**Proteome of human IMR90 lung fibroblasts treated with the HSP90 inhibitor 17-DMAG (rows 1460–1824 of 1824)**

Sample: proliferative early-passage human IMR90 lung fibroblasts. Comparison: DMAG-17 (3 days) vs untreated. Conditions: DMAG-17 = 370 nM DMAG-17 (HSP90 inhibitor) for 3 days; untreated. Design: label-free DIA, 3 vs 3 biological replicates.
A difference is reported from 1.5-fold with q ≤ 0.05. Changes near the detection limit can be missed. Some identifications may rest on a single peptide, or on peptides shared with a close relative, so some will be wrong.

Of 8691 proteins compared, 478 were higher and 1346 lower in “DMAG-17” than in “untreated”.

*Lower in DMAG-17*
* OCRL	1.7×, 3/3 agree
* DCBLD1	1.7×, 3/3 agree
* CENPL	1.7×, 3/3 agree
* MAST3	1.7×, 2/2 agree
* C12orf57	1.7×, 3/3 agree
* FOXO3	1.7×, 3/3 agree
* TASOR	1.7×, 3/3 agree
* UCKL1	1.7×, 3/3 agree
* ARHGAP31	1.7×, 3/3 agree
* ZWILCH	1.7×, 3/3 agree
* GJC1	1.7×, 3/3 agree
* GRB10	1.7×, 3/3 agree
* NFX1	1.7×, 3/3 agree
* OTUD5	1.7×, 3/3 agree
* JADE1	1.7×, 3/3 agree
* CORO2A	1.7×, 3/3 agree
* HAS2	1.7×, 3/3 agree
* MBD4	1.7×, 3/3 agree
* CHD1L	1.7×, 3/3 agree
* PTCD2	1.7×, 2/2 agree
* IFT80	1.7×, 2/2 agree
* TOPBP1	1.7×, 3/3 agree
* SYNJ1	1.7×, 3/3 agree
* TANC1	1.7×, 3/3 agree
* DET1	1.7×, 2/2 agree
* TBX3	1.7×, 3/3 agree
* CPT1C	1.7×, 3/3 agree
* CENPT	1.7×, 3/3 agree
* METTL2B	1.7×, 3/3 agree
* OAS3	1.7×, 3/3 agree
* PI15	1.7×, 3/3 agree
* NCOR2	1.7×, 3/3 agree
* MORC3	1.7×, 3/3 agree
* RAD54L2	1.7×, 3/3 agree
* TOP3A	1.7×, 3/3 agree
* WRAP73	1.7×, 3/3 agree
* NF1	1.7×, 3/3 agree
* TNFRSF1B	1.7×, 3/3 agree
* HPS1	1.7×, 3/3 agree
* PEX26	1.7×, 3/3 agree
* IRF2	1.7×, 3/3 agree
* PLAUR	1.7×, 3/3 agree
* CDC42BPB	1.7×, 3/3 agree
* SPAG9	1.7×, 3/3 agree
* DENND4C	1.7×, 3/3 agree
* PPP3CB	1.7×, 3/3 agree
* TRRAP	1.7×, 3/3 agree
* RNF138	1.7×, 3/3 agree
* ENDOG	1.7×, 3/3 agree
* MTM1	1.7×, 3/3 agree
* UCK1	1.7×, 3/3 agree
* CCDC18	1.7×, 2/2 agree
* DROSHA	1.7×, 3/3 agree
* MAN2C1	1.7×, 3/3 agree
* BCAS3	1.7×, 3/3 agree
* CUL4B	1.7×, 3/3 agree
* TCF3	1.7×, 3/3 agree
* SURF2	1.7×, 3/3 agree
* SS18L1	1.7×, 3/3 agree
* HAUS8	1.7×, 3/3 agree
* MORC2	1.7×, 3/3 agree
* TRIM68	1.7×, 2/2 agree
* SMTN	1.7×, 3/3 agree
* RFXANK	1.7×, 3/3 agree
* RB1	1.7×, 3/3 agree
* MRFAP1	1.7×, 3/3 agree
* CPSF1	1.7×, 3/3 agree
* SHC3	1.7×, 3/3 agree
* RPTOR	1.7×, 3/3 agree
* AHCTF1	1.7×, 3/3 agree
* TGFBI	1.7×, 3/3 agree
* KBTBD6	1.7×, 3/3 agree
* AAAS	1.7×, 3/3 agree
* TBC1D2	1.7×, 3/3 agree
* DKK1	1.7×, 3/3 agree
* EEF2	1.7×, 3/3 agree
* KSR1	1.7×, 3/3 agree
* CCNB1	1.7×, 3/3 agree
* DOP1A	1.7×, 3/3 agree
* SENP6	1.7×, 3/3 agree
* MYO1C	1.7×, 3/3 agree
* WDR24	1.7×, 3/3 agree
* MYO6	1.7×, 3/3 agree
* NDC1	1.7×, 3/3 agree
* DSTYK	1.7×, 3/3 agree
* BCAR3	1.7×, 3/3 agree
* NOL9	1.7×, 3/3 agree
* TINF2	1.7×, 3/3 agree
* FOCAD	1.7×, 3/3 agree
* ERCC1	1.7×, 3/3 agree
* LAS1L	1.7×, 3/3 agree
* GPATCH4	1.7×, 3/3 agree
* MAT2A	1.7×, 3/3 agree
* SGPL1	1.7×, 3/3 agree
* KDM8	1.7×, 3/3 agree
* ACO1	1.7×, 3/3 agree
* FADS2	1.7×, 3/3 agree
* CLP1	1.7×, 3/3 agree
* ZNF496	1.7×, 2/2 agree
* HCFC1	1.7×, 3/3 agree
* SRC	1.7×, 3/3 agree
* TAF2	1.7×, 3/3 agree
* HECW2	1.7×, 3/3 agree
* PAGR1	1.7×, 3/3 agree
* PRKDC	1.7×, 3/3 agree
* INTS7	1.6×, 3/3 agree
* CDIN1	1.6×, 3/3 agree
* RUSC1	1.6×, 2/2 agree
* DOCK5	1.6×, 3/3 agree
* DICER1	1.6×, 3/3 agree
* EIF2AK3	1.6×, 3/3 agree
* SKIC3	1.6×, 3/3 agree
* RANGAP1	1.6×, 3/3 agree
* NPDC1	1.6×, 3/3 agree
* FEZ2	1.6×, 3/3 agree
* CYP2S1	1.6×, 3/3 agree
* MIGA1	1.6×, 3/3 agree
* RIN2	1.6×, 2/2 agree
* PIK3CA	1.6×, 3/3 agree
* PDCD2	1.6×, 3/3 agree
* PDE8A	1.6×, 3/3 agree
* TRAPPC12	1.6×, 3/3 agree
* HAUS1	1.6×, 3/3 agree
* MAP7D3	1.6×, 3/3 agree
* CHTF18	1.6×, 3/3 agree
* ELAC2	1.6×, 3/3 agree
* BTAF1	1.6×, 3/3 agree
* EML1	1.6×, 3/3 agree
* DENND1A	1.6×, 2/2 agree
* RNF145	1.6×, 3/3 agree
* BMS1	1.6×, 3/3 agree
* IPO13	1.6×, 3/3 agree
* MED19	1.6×, 3/3 agree
* DPF3	1.6×, 3/3 agree
* NOP14	1.6×, 3/3 agree
* PLPP3	1.6×, 3/3 agree
* HAUS6	1.6×, 3/3 agree
* HAUS4	1.6×, 3/3 agree
* EP400	1.6×, 3/3 agree
* COX17	1.6×, 3/3 agree
* SEMA3F	1.6×, 3/3 agree
* LRRC1	1.6×, 3/3 agree
* DHX8	1.6×, 3/3 agree
* SKIC2	1.6×, 3/3 agree
* DDX21	1.6×, 3/3 agree
* RUNX1	1.6×, 3/3 agree
* PAXIP1	1.6×, 3/3 agree
* RSU1	1.6×, 3/3 agree
* PUS7L	1.6×, 3/3 agree
* BUD23	1.6×, 3/3 agree
* ILK	1.6×, 3/3 agree
* BEND3	1.6×, 3/3 agree
* KDM4B	1.6×, 3/3 agree
* SP1	1.6×, 3/3 agree
* WRAP53	1.6×, 3/3 agree
* DDX56	1.6×, 3/3 agree
* RNF19A	1.6×, 3/3 agree
* RABEPK	1.6×, 3/3 agree
* PPP1R7	1.6×, 3/3 agree
* PPP2R3A	1.6×, 3/3 agree
* METTL13	1.6×, 3/3 agree
* WIPI1	1.6×, 3/3 agree
* LOXL1	1.6×, 3/3 agree
* POLL	1.6×, 3/3 agree
* TASOR2	1.6×, 3/3 agree
* FPGT	1.6×, 3/3 agree
* YTHDC2	1.6×, 3/3 agree
* RNF181	1.6×, 3/3 agree
* VPS18	1.6×, 3/3 agree
* ULBP2	1.6×, 3/3 agree
* WDR74	1.6×, 3/3 agree
* CTDSP1	1.6×, 3/3 agree
* MGME1	1.6×, 3/3 agree
* AKT2	1.6×, 3/3 agree
* ULK1	1.6×, 3/3 agree
* PARP9	1.6×, 3/3 agree
* EHMT1	1.6×, 3/3 agree
* RCOR3	1.6×, 3/3 agree
* SEC24A	1.6×, 3/3 agree
* SDC4	1.6×, 3/3 agree
* NOL4L	1.6×, 3/3 agree
* CORO1A	1.6×, 3/3 agree
* WDR44	1.6×, 3/3 agree
* LPCAT4	1.6×, 3/3 agree
* ROR2	1.6×, 3/3 agree
* XPO5	1.6×, 3/3 agree
* DHX37	1.6×, 3/3 agree
* SLC7A2	1.6×, 3/3 agree
* CEP135	1.6×, 3/3 agree
* TBX2	1.6×, 3/3 agree
* ERCC6L	1.6×, 3/3 agree
* BTBD8	1.6×, 2/2 agree
* AOX1	1.6×, 3/3 agree
* NEK6	1.6×, 3/3 agree
* IQGAP3	1.6×, 3/3 agree
* RPUSD1	1.6×, 3/3 agree
* MMP14	1.6×, 3/3 agree
* KATNIP	1.6×, 3/3 agree
* TIMM8A	1.6×, 3/3 agree
* MEX3D	1.6×, 3/3 agree
* TRPC4AP	1.6×, 3/3 agree
* ZDHHC12	1.6×, 3/3 agree
* ASCC3	1.6×, 3/3 agree
* FASTK	1.6×, 3/3 agree
* FOXP1	1.6×, 3/3 agree
* BTBD1	1.6×, 3/3 agree
* IFT46	1.6×, 3/3 agree
* STRADA	1.6×, 3/3 agree
* SNAPC3	1.6×, 2/2 agree
* URB1	1.6×, 3/3 agree
* SQLE	1.6×, 3/3 agree
* DCAF12	1.6×, 2/2 agree
* NUDT18	1.6×, 3/3 agree
* RNF123	1.6×, 3/3 agree
* PREB	1.6×, 3/3 agree
* EIF2A	1.6×, 3/3 agree
* GATAD2A	1.6×, 3/3 agree
* LIMS2	1.6×, 3/3 agree
* DUSP10	1.6×, 3/3 agree
* DDX5	1.6×, 3/3 agree
* DSCC1	1.6×, 3/3 agree
* COL5A1	1.6×, 3/3 agree
* TRAPPC8	1.6×, 3/3 agree
* UBN1	1.6×, 3/3 agree
* KMT5C	1.6×, 3/3 agree
* CAMK4	1.6×, 3/3 agree
* ORAI1	1.6×, 2/2 agree
* CSNK1E	1.6×, 3/3 agree
* TRAF3IP2	1.6×, 3/3 agree
* FBXO31	1.6×, 3/3 agree
* SMCHD1	1.6×, 3/3 agree
* PAAT	1.6×, 3/3 agree
* NFRKB	1.6×, 3/3 agree
* IGF1R	1.6×, 3/3 agree
* ZFAND5	1.6×, 3/3 agree
* TFDP1	1.6×, 3/3 agree
* METTL2A	1.6×, 3/3 agree
* FADS1	1.6×, 3/3 agree
* EID2	1.6×, 2/2 agree
* NLE1	1.6×, 3/3 agree
* SNX14	1.6×, 3/3 agree
* SLCO3A1	1.6×, 3/3 agree
* GTF2H4	1.6×, 3/3 agree
* NOC4L	1.6×, 3/3 agree
* GAN	1.6×, 3/3 agree
* ASTE1	1.6×, 3/3 agree
* DHX35	1.6×, 3/3 agree
* NOM1	1.6×, 3/3 agree
* ABCF2	1.6×, 3/3 agree
* RASA2	1.6×, 3/3 agree
* PTK7	1.6×, 3/3 agree
* CBARP	1.6×, 3/3 agree
* TRMT2B	1.6×, 3/3 agree
* NSD2	1.6×, 3/3 agree
* WDR6	1.6×, 3/3 agree
* TGFBRAP1	1.6×, 3/3 agree
* GIGYF1	1.6×, 3/3 agree
* STK11IP	1.6×, 3/3 agree
* WDR81	1.6×, 3/3 agree
* MRM1	1.6×, 3/3 agree
* VPS16	1.6×, 3/3 agree
* LSS	1.6×, 3/3 agree
* IRF6	1.6×, 3/3 agree
* DVL2	1.6×, 3/3 agree
* KLHL20	1.5×, 3/3 agree
* TBK1	1.5×, 3/3 agree
* PCIF1	1.5×, 3/3 agree
* MYO5A	1.5×, 3/3 agree
* CDK5RAP1	1.5×, 3/3 agree
* EIF2AK4	1.5×, 3/3 agree
* MED23	1.5×, 3/3 agree
* USP34	1.5×, 3/3 agree
* SHB	1.5×, 3/3 agree
* FMNL3	1.5×, 3/3 agree
* DIMT1	1.5×, 3/3 agree
* ZBTB10	1.5×, 3/3 agree
* MAPK13	1.5×, 3/3 agree
* CGAS	1.5×, 3/3 agree
* FAM234B	1.5×, 3/3 agree
* HMCES	1.5×, 3/3 agree
* L3MBTL3	1.5×, 3/3 agree
* PRKG1	1.5×, 3/3 agree
* PFAS	1.5×, 3/3 agree
* RIMKLB	1.5×, 3/3 agree
* QSER1	1.5×, 3/3 agree
* DPH1	1.5×, 3/3 agree
* DDX10	1.5×, 3/3 agree
* HECTD4	1.5×, 3/3 agree
* FGD1	1.5×, 3/3 agree
* BIRC2	1.5×, 3/3 agree
* TMCO4	1.5×, 3/3 agree
* FOXL1	1.5×, 3/3 agree
* KRT19	1.5×, 3/3 agree
* HDAC7	1.5×, 3/3 agree
* GRAMD2B	1.5×, 3/3 agree
* TMEM63A	1.5×, 3/3 agree
* YJU2B	1.5×, 2/2 agree
* DPH6	1.5×, 3/3 agree
* PPP3CC	1.5×, 3/3 agree
* HEATR5B	1.5×, 3/3 agree
* GTF2H3	1.5×, 3/3 agree
* MTMR10	1.5×, 3/3 agree
* HLTF	1.5×, 3/3 agree
* TFB1M	1.5×, 3/3 agree
* ANO8	1.5×, 3/3 agree
* SSBP3	1.5×, 3/3 agree
* MTMR6	1.5×, 3/3 agree
* RCL1	1.5×, 3/3 agree
* STEAP3	1.5×, 3/3 agree
* NDOR1	1.5×, 3/3 agree
* LPIN3	1.5×, 3/3 agree
* POP1	1.5×, 3/3 agree
* RRN3	1.5×, 3/3 agree
* DNAJC13	1.5×, 3/3 agree
* MED16	1.5×, 3/3 agree
* GRPEL2	1.5×, 3/3 agree
* LACC1	1.5×, 2/2 agree
* ZFYVE16	1.5×, 3/3 agree
* PRMT7	1.5×, 3/3 agree
* ALAS1	1.5×, 3/3 agree
* PRSS12	1.5×, 3/3 agree
* KDM6A	1.5×, 3/3 agree
* IL13RA1	1.5×, 3/3 agree
* HSPBAP1	1.5×, 3/3 agree
* CORO1B	1.5×, 3/3 agree
* CCNT1	1.5×, 3/3 agree
* ATG7	1.5×, 3/3 agree
* RFX5	1.5×, 3/3 agree
* PAK1IP1	1.5×, 3/3 agree
* TUT1	1.5×, 3/3 agree
* STK17A	1.5×, 3/3 agree
* KLHL18	1.5×, 3/3 agree
* YRDC	1.5×, 3/3 agree
* RFC2	1.5×, 3/3 agree
* SHROOM3	1.5×, 3/3 agree
* KANSL3	1.5×, 3/3 agree
* PPIL2	1.5×, 3/3 agree
* NFATC2IP	1.5×, 3/3 agree
* SMURF2	1.5×, 3/3 agree
* ACAP3	1.5×, 3/3 agree
* SEC61A2	1.5×, 3/3 agree
* GSE1	1.5×, 3/3 agree
* MAD2L2	1.5×, 3/3 agree
* PHETA2	1.5×, 3/3 agree
* APOE	1.5×, 3/3 agree
* ABCC4	1.5×, 3/3 agree
* SIPA1	1.5×, 3/3 agree
* PYROXD2	1.5×, 3/3 agree
* USP13	1.5×, 3/3 agree
* KCNN2	1.5×, 3/3 agree
* KCTD15	1.5×, 3/3 agree
* PPP2R2D	1.5×, 3/3 agree
* PIKFYVE	1.5×, 3/3 agree
* HAUS5	1.5×, 3/3 agree
* GNA13	1.5×, 3/3 agree
* MYH10	1.5×, 3/3 agree
* SBNO1	1.5×, 3/3 agree
* GTPBP6	1.5×, 3/3 agree
* MPV17L2	1.5×, 3/3 agree
* RWDD2B	1.5×, 3/3 agree
* TRMT1	1.5×, 3/3 agree
* THBS3	1.5×, 3/3 agree
* TUBGCP2	1.5×, 3/3 agree
* MICAL3	1.5×, 3/3 agree
* POLR1E	1.5×, 3/3 agree